## DNAJA2, DnaJ heat shock protein family (Hsp40) member A2 in Sus scrofa

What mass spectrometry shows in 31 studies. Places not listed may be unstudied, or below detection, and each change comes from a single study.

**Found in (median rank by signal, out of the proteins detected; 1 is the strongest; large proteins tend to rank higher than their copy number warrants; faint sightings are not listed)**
- pancreatic ductal organoids — no. 600 of 8300 (1 study)
- stomach fundus — no. 440 of 2400 (1 study)
- cecum — no. 580 of 3500 (1 study)
- left ventricle — no. 710 of 5000 (1 study)
- right ventricle — no. 790 of 5000 (1 study)
- cerebral cortex — no. 790 of 4600 (1 study)
- peripheral blood mononuclear cells — no. 630 of 2800 (1 study)
- right atrium — no. 850 of 5200 (1 study)
- left atrium — no. 860 of 5200 (1 study)
- proximal colon — no. 700 of 3500 (1 study)
- jejunum — no. 710 of 3500 (1 study)
- longissimus dorsi muscle — no. 890 of 5100 (1 study)
- caudate nucleus — no. 900 of 5100 (1 study)
- endometrium — no. 930 of 5100 (1 study)
- ileum — no. 750 of 3300 (1 study)
- pancreas — no. 1100 of 6500 (2 studies, 890 to 1200)
- fermented sausage (Sus scrofa with Lactococcus lactis) — no. 610 of 1900 (1 study)
- heart — no. 540 of 1400 (1 study)
- liver — no. 940 of 3700 (2 studies, 770 to 1100)
- anterior pituitary cells — no. 1300 of 6400 (1 study)
- oocytes — no. 680 of 1700 (1 study)
- granulosa cells — no. 1100 of 3700 (2 studies, 940 to 1200)
- pituitary gland — no. 1400 of 6400 (1 study)
- skeletal muscle — no. 1000 of 3000 (1 study)
- artery — no. 850 of 2100 (1 study)
- lung lower lobe — no. 1200 of 3200 (1 study)
- jejunum — no. 760 of 1300 (1 study)
- heart — no. 1000 of 2400 (1 study)
- lung — no. 1400 of 4600 (1 study)
- jejunum (Sus scrofa domesticus with Porcine epidemic diarrhea virus) — no. 750 of 1300 (1 study)
- lung — no. 1400 of 4200 (2 studies, 1200 to 1600)
- heart left ventricle — no. 1100 of 2400 (2 studies, 800 to 1400)
- kidney — no. 1300 of 3300 (1 study)
- duodenum — no. 1400 of 3500 (1 study)
- lung upper lobe — no. 1400 of 2900 (1 study)
- vocal fold — no. 1000 of 1600 (1 study)
- stomach pylorus — no. 1500 of 3000 (1 study)
- distal colon — no. 1600 of 3200 (1 study)
- IPEC-J2 cells (Sus scrofa with Salmonella enterica) — no. 1300 of 2100 (1 study)
- airway leukocytes — no. 1500 of 2400 (1 study)
- IPEC-J2 cells — no. 1400 of 2000 (1 study)